## Pathogen-related protein-like (LOC100805630) in Glycine max

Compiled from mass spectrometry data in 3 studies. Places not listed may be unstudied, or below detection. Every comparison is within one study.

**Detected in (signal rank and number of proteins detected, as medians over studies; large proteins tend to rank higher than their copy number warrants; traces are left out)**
  alternative protein food: #1200 of 4300 (1 study)
  leaf: #3200 of 7200 (1 study)
  seed: #2200 of 3500 (1 study)